# AKAP8L, Uncharacterized protein, Gallus gallus [A0A1D5PZG6]

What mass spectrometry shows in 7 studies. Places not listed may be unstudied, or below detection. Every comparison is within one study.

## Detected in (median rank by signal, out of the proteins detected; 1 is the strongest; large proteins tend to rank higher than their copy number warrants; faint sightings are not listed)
* bursa of Fabricius (Gallus gallus with Reticuloendotheliosis virus) | #1700 of 5600 (1 study)
* chondrogenic micromass culture | #2200 of 5900 (1 study)
* DT40 cells | #2200 of 5100 (2 studies, 2100 to 2200)
* midbrain | #2800 of 5800 (1 study)
* brain | #3000 of 6300 (1 study)

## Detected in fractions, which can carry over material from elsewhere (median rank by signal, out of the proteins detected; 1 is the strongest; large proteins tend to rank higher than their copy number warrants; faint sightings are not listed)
* DT40 cells, chromatin | #1600 of 5700 (1 study)

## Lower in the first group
* day 15 vs day 1 of chondrogenic culture [chondrogenic micromass cultures from chicken embryonic limb bud chondroprogenitor cells]: 3.2x (n=3)
* day 6 vs day 1 of chondrogenic culture [chondrogenic micromass cultures from chicken embryonic limb bud chondroprogenitor cells]: 2.4x (n=3)

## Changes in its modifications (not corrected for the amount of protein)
* S278+S279+S280 phosphorylation (A0A1D5PZG6): diapause (cold storage at 16 °C for about a week) vs fresh [chicken embryos (blastoderm)]: 1.3x higher (n=3)